Eukaryotic translation initiation factor 5, putative (PF3D7_1206700), Plasmodium falciparum

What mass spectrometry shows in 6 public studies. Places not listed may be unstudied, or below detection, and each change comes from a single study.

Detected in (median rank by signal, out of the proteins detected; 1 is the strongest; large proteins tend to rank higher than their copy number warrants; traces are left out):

* cultured cells  rank 1200 of 3800 (2 studies, 1100 to 1200)
* asexual blood stage (Plasmodium falciparum with Homo sapiens)  rank 1500 of 5900 (1 study)
* stage V gametocytes  rank 1100 of 2300 (1 study)
* cultured cells (Plasmodium falciparum with Homo sapiens)  rank 1200 of 2500 (1 study)
* gametocytes  rank 1800 of 4300 (1 study)

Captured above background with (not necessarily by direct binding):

* streptavidin pull-downs from Plasmodium falciparum 3D7 blood-stage parasites expressing 2xFKBP-PfVAP and FRB-miniTurbo | rapalog-induced miniTurbo recruitment to PfVAP vs no rapalog | 2.7× (n=3)